**C4B63_16g183 (Leishmanolysin-like peptidase) in Trypanosoma cruzi**

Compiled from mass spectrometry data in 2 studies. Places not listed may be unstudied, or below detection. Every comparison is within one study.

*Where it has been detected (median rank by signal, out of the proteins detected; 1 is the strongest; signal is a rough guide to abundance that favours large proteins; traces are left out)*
- cultured cells: #360 of 3300 (1 study)
- trypomastigotes: #1100 of 2300 (1 study)

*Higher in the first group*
- cell-derived trypomastigotes vs epimastigotes, in Trypanosoma cruzi Sylvio X10 cell culture-derived trypomastigotes from infected H9-C2 cardiomyocyte cultures vs Trypanosoma cruzi Sylvio X10 epimastigotes from axenic culture: 17x (n=4)